**EPDR1, Mammalian ependymin-related protein 1, Bos taurus [A6QLI0]**

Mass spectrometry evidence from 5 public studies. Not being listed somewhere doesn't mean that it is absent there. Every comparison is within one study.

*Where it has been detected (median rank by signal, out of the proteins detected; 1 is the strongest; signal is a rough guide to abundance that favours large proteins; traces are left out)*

  cumulus cells	#570 of 2100 (1 study)
  soft palate epithelial cells (Bos taurus with Foot-and-mouth disease virus)	#890 of 2400 (1 study)
  myoblasts	#1700 of 4800 (1 study)
  granulosa cells	#2600 of 4100 (1 study)
  arcuate nucleus	#2700 of 4300 (1 study)